## Faf2 (FAS-associated factor 2 isoform X1) in Mesocricetus auratus

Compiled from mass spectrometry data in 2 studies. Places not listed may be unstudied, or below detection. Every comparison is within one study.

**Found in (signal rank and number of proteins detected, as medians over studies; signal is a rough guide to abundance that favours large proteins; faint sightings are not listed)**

* BHK-21 cells: #1200 of 7000 (1 study)
* inferior colliculus: #1200 of 5000 (1 study)

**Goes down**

* hamster BHK-21 fibroblast cells; 4 °C cold exposure vs 37 °C: 1.4x (n=4)